## NOL7 – NUC129 domain-containing protein in Gallus gallus

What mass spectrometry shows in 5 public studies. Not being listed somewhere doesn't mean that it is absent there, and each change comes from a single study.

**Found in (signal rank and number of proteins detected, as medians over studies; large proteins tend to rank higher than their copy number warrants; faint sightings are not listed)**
midbrain  no. 1100 of 5800 (1 study)
DT40 cells  no. 1600 of 5100 (2 studies, 1100 to 2100)
chondrogenic micromass culture  no. 2800 of 5900 (1 study)
bursa of Fabricius (Gallus gallus with Reticuloendotheliosis virus)  no. 3200 of 5600 (1 study)

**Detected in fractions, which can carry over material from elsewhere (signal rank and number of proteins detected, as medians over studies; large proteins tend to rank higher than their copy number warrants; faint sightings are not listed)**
DT40 cells, chromatin  no. 1100 of 5700 (1 study)

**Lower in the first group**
day 6 vs day 1 of chondrogenic culture, in chondrogenic micromass cultures from chicken embryonic limb bud chondroprogenitor cells: 4.5x (n=3)